A0A287E139, Succinate dehydrogenase [ubiquinone] flavoprotein subunit, mitochondrial, Hordeum vulgare

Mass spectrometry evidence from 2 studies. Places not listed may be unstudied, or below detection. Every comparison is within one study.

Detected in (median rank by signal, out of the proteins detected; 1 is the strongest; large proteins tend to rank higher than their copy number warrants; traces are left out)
root; rank 300 of 1900 (1 study)
shoot; rank 510 of 1800 (1 study)
root tip; rank 1100 of 3900 (1 study)

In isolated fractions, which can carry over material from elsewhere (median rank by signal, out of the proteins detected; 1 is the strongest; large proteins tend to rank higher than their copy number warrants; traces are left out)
root tip, chromosome-depleted fraction; rank 1200 of 4200 (1 study)

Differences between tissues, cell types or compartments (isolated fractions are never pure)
shoot vs root, untreated — Hordeum vulgare — 1.6× lower (n=3)